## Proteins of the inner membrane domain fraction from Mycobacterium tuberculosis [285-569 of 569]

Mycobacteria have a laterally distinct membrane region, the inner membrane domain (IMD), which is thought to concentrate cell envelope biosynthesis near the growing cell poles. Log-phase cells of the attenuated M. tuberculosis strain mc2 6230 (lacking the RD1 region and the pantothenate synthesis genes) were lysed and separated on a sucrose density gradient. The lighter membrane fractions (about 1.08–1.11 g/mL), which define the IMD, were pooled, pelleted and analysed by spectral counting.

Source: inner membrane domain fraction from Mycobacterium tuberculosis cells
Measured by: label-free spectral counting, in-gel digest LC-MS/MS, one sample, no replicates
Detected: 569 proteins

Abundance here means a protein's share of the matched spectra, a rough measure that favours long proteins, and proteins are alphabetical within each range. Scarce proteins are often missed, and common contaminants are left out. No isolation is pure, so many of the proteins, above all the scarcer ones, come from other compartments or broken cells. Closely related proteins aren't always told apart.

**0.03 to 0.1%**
DNA-binding transcriptional repressor LldR (A0A045IQZ2); Enoyl-CoA hydratase (A0A654TCX8); Glycerophosphoryl diester phosphodiesterase (A0AA44LTC3); Transcriptional regulator (A4S10_00031); Helix-turn-helix transcriptional regulator (A4S10_00056); DUF2786 domain-containing protein (A4S10_00200); Methyltransferase (A4S10_00243); Alpha/beta hydrolase (A4S10_00292); Methionine aminopeptidase (A4S10_00651); FAD-binding dehydrogenase (A4S10_00833); CAAX amino terminal protease self-immunity (A4S10_00851).
DNA-binding protein (A4S10_00913); AIG2-like family protein (A4S10_00980); Magnesium transporter MgtE (A4S10_01312); Glycosyl transferase family protein (A4S10_01605); Adenylate cyclase (A4S10_01729); Uncharacterized protein (A4S10_01831); Domain of uncharacterized function (DUF74) (A4S10_01860); Universal stress protein (A4S10_02139); Protein containing von Willebrand factor type A (VWA) domain (A4S10_02547); DUF3618 domain-containing protein (A4S10_02643); Polyketide cyclase / dehydrase and lipid transport (A4S10_02699).
Acyltransferase (A4S10_02737); DUF1990 family protein (A4S10_02742); Membrane alanine rich protein (A4S10_02868); Alpha/beta hydrolase (A4S10_02978); Glycosyl transferase (A4S10_03085); PGL/p-HBAD biosynthesis rhamnosyltransferase (A4S10_03089); Uncharacterized protein (A4S10_03305); UPF0182 protein A4S10_03329 (A4S10_03329); Iron-regulated short-chain dehydrogenase/reductase (A4S10_03369); Amidohydrolase (A4S10_03675); Hydrolase/uncharacterized protein, coenzyme F420 biosynthesis associated (A4S10_03792).
KanY protein (A4S10_03888); Aminoglycoside 2'-N-acetyltransferase (aac); biotin carboxylase (accA1); Bifunctional protein acetyl-/propionyl-coenzyme A carboxylase (Epsilon chain) AccE5 (accE5); Multi-functional enzyme with acyl-CoA-reductase activity AcrA1 (acrA1); Acrylyl-CoA reductase AcuI (acuI); NADP-dependent alcohol dehydrogenase C (adhC); S-(Hydroxymethyl)mycothiol dehydrogenase (adhE2); Alkyl hydroperoxide reductase AhpD (ahpD); Alanine aminotransferase (alaA); Alanine--tRNA ligase (alaS).
Alanine dehydrogenase (ald); Adenine phosphoribosyltransferase (apt); Arginine deiminase (arcA); Shikimate kinase (aroK); Arylsulfatase atsA (atsA); Arylsulfatase (atsB); Rv2357c antigen (B8YDF5); Acryloyl-CoA reductase (NADH) (bbsG_2); Decaprenylphosphoryl-5-phosphoribose phosphatase (bcrC); Beta-lactamase (blaA); Oxidoreductase (CAB90_00087).
Dehydrogenase/reductase (CAB90_00340); Secreted protein (CAB90_00435); Oxidoreductase (CAB90_01195); SnoaL-like domain protein (CAB90_01624); DUF2071 domain-containing protein (CAB90_02150); DUF1490 family protein (CAB90_02224); LGFP repeat protein (CAB90_03055); Polyketide cyclase / dehydrase and lipid transport (CAB90_03116); Uncharacterized protein (CAB90_03402); TetR family transcriptional regulator (CAB90_03429); CCA-adding enzyme (cca).
CDP-diacylglycerol pyrophosphatase (cdh); Coproheme decarboxylase (chdC); Coenzyme A biosynthesis bifunctional protein CoaBC (coaBC); Type III pantothenate kinase (coaX); Lipid II isoglutaminyl synthase (glutamine-hydrolyzing) subunit GatD (cobB_3); CRP-like cAMP-activated global transcriptional regulator (crp); Cell wall synthesis protein CwsA (cwsA_1); Cytochrome P450 (cyp136); Serine acetyltransferase (cysE); Deazaflavin-dependent nitroreductase (ddn_3); Putative acyl-[acyl-carrier-protein] desaturase DesA1 (desA1).
Acyl-ACP desaturase (desA2); Fructose-bisphosphate aldolase (DKC2_0394); Beta lactamase like protein (DKC2_0435); Diiron oxygenase (DKC2_0945); Oxidoreductase (DKC2_3284); Chaperone protein DnaJ (dnaJ_1); Chaperone protein DnaJ (dnaJ_2); Pseudouridine synthase (DSJ38_00195); F420H(2)-dependent quinone reductase (DSJ38_00495); DUF1707 domain-containing protein (DSJ38_00775); Class A beta-lactamase-related serine hydrolase (DSJ38_02365).
Methyltransferase domain-containing protein (DSJ38_02435); 2'-5' RNA ligase family protein (DSJ38_02760); Glycosyltransferase family 2 protein (DSJ38_06315); Sulfite reductase [ferredoxin] (DSJ38_06425); 1,4-alpha-glucan branching enzyme (DSJ38_09875); Iron-siderophore ABC transporter substrate-binding protein (DSJ38_09950); Transglutaminase (DSJ38_11215); MinD/ParA family protein (DSJ38_13780); Glycerophosphodiester phosphodiesterase (DSJ38_14260); Lipid droplet-associated protein (DSJ38_15370); ATP/GTP-binding protein (DSJ38_15895).
Methyltransferase (DSJ38_18675); LLM class F420-dependent oxidoreductase (DSJ38_18715); Uncharacterized protein (DSJ38_19095); TIGR03085 family protein (DSJ38_20560); Glycerol-3-phosphate dehydrogenase (DSJ38_22110); ESX-3 secretion system protein EccC3 (eccCa1_1); ESX-5 secretion system protein EccC5 (eccCa1_2); Probable enoyl-CoA hydratase echA8 (echA8_1); N-acetyltransferase Eis (eis); Epoxide hydrolase (ephE); Transmembrane protein (ERS007657_02657).
Endonuclease IV end (ERS007657_03605); Metallo-beta-lactamase superfamily protein (ERS007661_01213); Nucleotidyl transferase of uncharacterized function (DUF2204) (ERS007679_00229); Uncharacterized protein (ERS007679_02710); Anion transporter ATPase (ERS007679_03631); Transcriptional regulator (ERS007679_04020); 2-oxoglutarate ferredoxin oxidoreductase subunit beta (ERS007681_00270); Possible polyketide cyclase/dehydrase (ERS007681_00369); Methyltransferase/methylase (ERS007681_02550); Conserved membrane protein of uncharacterized function (ERS007681_03043); Divalent cation-transport integral membrane protein (ERS007688_01905).
Ferredoxin oxidoreductase subunit alpha (ERS007703_00192); DarT domain-containing protein (ERS007703_00881); Acyltransferase (ERS007703_03262); Peptidase M48, Ste24p (ERS007720_00515); Membrane protein (ERS007720_02295); FkbM family methyltransferase (ERS007720_03513); Acyltransferase (ERS027646_02175); Acyl-CoA synthetase (ERS027661_00389); Aspartate transaminase (ERS027661_01410); Putative shortchain dehydrogenase (ERS027661_03686); Lipoprotein lppZ (ERS094118_03624).
Nucleoid-associated protein EspR (espR); 3-oxoacyl-[acyl-carrier-protein] reductase MabA (fabG1); Short-chain dehydrogenase/reductase (fabG_5); HTH-type transcriptional repressor FabR (fabR); Beta-ketoacyl CoA thiolase FadA (fadA3); Long-chain-fatty-acid--CoA ligase FadD13 (fadD2); Probable acyl-CoA dehydrogenase fadE25 (fadE25); Acyl-CoA dehydrogenase FadE26 (fadE26); Acyl-CoA dehydrogenase FadE35 (fadE35); Broad-specificity linear acyl-CoA dehydrogenase FadE5 (fadE5); (R)-benzylsuccinyl-CoA dehydrogenase (fadE6).
Acyl-CoA thioesterase (fadM_2); Electron transfer flavoprotein subunit alpha (fixB); Cell division ATP-binding protein FtsE (ftsE); NAD-dependent epimerase/dehydratase family protein (galE_1); Glyceraldehyde-3-phosphate dehydrogenase (gap); Galactofuranosyltransferase GlfT2 (glfT); Galactofuranosyltransferase GlfT1 (glfT1); Glycogen phosphorylase (glgP); Bifunctional glutamine synthetase adenylyltransferase/adenylyl-removing enzyme (glnE); Fructose-1,6-bisphosphatase class 2 (glpX); Serine hydroxymethyltransferase (glyA1).
GDP-mannose 4,6-dehydratase (gmd_1); 6-phosphogluconate dehydrogenase, NAD(+)-dependent, decarboxylating (gnd2); Exopolyphosphatase 1 (gppA_2); DNA gyrase subunit B (gyrB); Monooxygenase (hapE_1); Helicase (helZ); Glutamate-1-semialdehyde 2,1-aminomutase (hemL2); Histone-like protein Hns (hns); Flavin-dependent monooxygenase, oxygenase subunit HsaA (hsaA_1); site-specific DNA-methyltransferase (adenine-specific) (hsdM); Dehydratase (htdX).
Chaperone protein HtpG (htpG); Isocitrate dehydrogenase (icd2); Acetolactate synthase small subunit (ilvH); Translation initiation factor IF-3 (infC); Isoniazid inducible protein IniA (iniA); Succinate dehydrogenase flavoprotein subunit (J8J21_06310); RDD family protein (J8J21_12410); PPE family protein (J8J21_16585); PPOX class F420-dependent oxidoreductase (J8J21_16805); Beta-ketoacyl-ACP synthase (kasA); 3-oxoacyl-ACP synthase (kasB).
RNA-binding protein KhpA (khpA); Glycoside hydrolase family 65 protein (kojP); Ketosteroid isomerase family protein (ksi); 3-oxosteroid 1-dehydrogenase (kstD); Long-chain-fatty-acid--CoA ligase FadD13 (lcfB_4); 2-isopropylmalate synthase (leuA); 3-isopropylmalate dehydrogenase (leuB); DNA ligase (ATP) (ligC); DNA ligase (ATP) (ligD); Epoxide hydrolase (limA); Acetyl-hydrolase/esterase (lipR).
Lipoprotein LppX (lppX); Lipoprotein aminopeptidase LpqL (lpqL); Lipoprotein LpqN (lpqN); Lipoprotein, 27 kDa (lprG); Ribosome hibernation promoting factor (lrtA); Nucleoid-associated protein Lsr2 (lsr2); Methionine aminopeptidase (map-1); HTH-type transcriptional repressor KstR2 (mce3R); Malate dehydrogenase (mdh); 2-succinyl-5-enolpyruvyl-6-hydroxy-3-cyclohexene-1-carboxylate synthase (menD); Cystathionine gamma-synthase (metB).
5-methyltetrahydropteroyltriglutamate--homocysteine S-methyltransferase (metE_1); Esterase/lipase lipF (mlhB_1); methylmalonate-semialdehyde dehydrogenase (CoA acylating) (mmsA); Molybdopterin biosynthesis protein MoeW (moeW); Transcriptional regulator MoxR1 (moxR1); Transcriptional regulator MraZ (mraZ); L-cysteine:1D-myo-inositol 2-amino-2-deoxy-alpha-D-glucopyranoside ligase (mshC); UDP-N-acetylglucosamine--N-acetylmuramyl-(pentapeptide) pyrophosphoryl-undecaprenol N-acetylglucosamine transferase (murG); Lipid II isoglutaminyl synthase (glutamine-hydrolyzing) subunit MurT (murT); Putative FAD-containing monooxygenase MymA (mymA); NADH:ubiquinone reductase (non-electrogenic) (ndhA).
Alpha/beta hydrolase (nlhH_1); Bifunctional NAD(P)H-hydrate repair enzyme (nnr); Transcription termination/antitermination protein NusA (nusA); GTPase Obg (obg); Trehalose-6-phosphate synthase (otsA); Pup--protein ligase (pafA); Probable cytosol aminopeptidase (pepA); Probable M18 family aminopeptidase 2 (pepC); Glucose-6-phosphate isomerase (pgi); Phenylalanine--tRNA ligase beta subunit (pheT); GDP-mannose-dependent alpha-(1-6)-phosphatidylinositol monomannoside mannosyltransferase (pimB).
Alpha/beta fold family hydrolase (pip_2); phospholipase C (plcA_2); Acyltransferase (plsC_4); Acyltransferase (plsC_5); Alpha/beta hydrolase (pnbA_2); DNA polymerase I (polA); Phenolphthiocerol/phthiocerol polyketide synthase subunit A (ppsA_2); Phenolphthiocerol/phthiocerol polyketide synthase subunit B (ppsB); Probable replication restart protein PriA (priA); Pyrroline-5-carboxylate reductase (proC); Ribose-phosphate pyrophosphokinase (prsA).
Phosphate-binding protein (pstS2); Phosphate acetyltransferase (pta); Adenylosuccinate lyase (purB_1); Bifunctional purine biosynthesis protein PurH (purH); Phosphoribosylformylglycinamidine cyclo-ligase (purM); 4-aminobutyrate aminotransferase (puuE); Pyruvate kinase (pyk); Aspartate carbamoyltransferase (pyrB); Cytochrome bc1 complex Rieske iron-sulfur subunit (qcrA); 4'-demethylrebeccamycin synthase (rebG); Protein RecA (recA).
RecBCD enzyme subunit RecC (recC); GTP diphosphokinase (relA); Ribosome maturation factor RimP (rimP); 23S rRNA (Guanosine(2251)-2'-O)-methyltransferase RlmB (rlmB); Pseudouridine synthase (rluD); Conserved protein of uncharacterized function, alanine rich (rnd); Ribonuclease J (rnj); L-glutamate gamma-semialdehyde dehydrogenase (rocA1); L-glutamate gamma-semialdehyde dehydrogenase (rocA1_1); Large ribosomal subunit protein bL28 (rpmB2); Large ribosomal subunit protein bL31 (rpmE).
Small ribosomal subunit protein uS10 (rpsJ); Small ribosomal subunit protein uS11 (rpsK); Small ribosomal subunit protein bS18 (rpsR); Small ribosomal subunit protein bS20 (rpsT); Ribosomal RNA small subunit methyltransferase A (rsmA_2); Holliday junction branch migration complex subunit RuvA (ruvA); Succinate dehydrogenase (sdhA_2); RNA polymerase sigma factor SigA (sigA); SsrA-binding protein (smpB); Pyridoxal 5'-phosphate synthase subunit PdxS (snzP); Superoxide dismutase (sodA).
NAD-dependent epimerase/dehydratase family protein (strE); Dihydrolipoamide acetyltransferase component of pyruvate dehydrogenase complex (sucB); Sec-independent protein translocase protein TatA (tatA); Dehydrogenase (tdh); Diacylglycerol O-acyltransferase (tgs2); Threonine--tRNA ligase (thrS); tRNA (guanine-N(7)-)-methyltransferase (trmB); Anthranilate synthase component 1 (trpE); Tyrosine--tRNA ligase (tyrS); Uracil-DNA glycosylase (ung); Ribonuclease VapC (vapC10).
Diacylglycerol O-acyltransferase (wax-dgaT_2); Tyrosine recombinase XerD (xerD_1); Exodeoxyribonuclease 7 large subunit (xseA); Protein PhoH2 (ybeZ_2); Short-chain dehydrogenase/reductase (ydfG); Putative deferrochelatase/peroxidase YfeX (yfeX); Transcriptional regulator (yfiR); Putative membrane protein insertion efficiency factor (yidD); Acetyltransferase (yjaB_1); MarR family transcriptional regulator (yusO).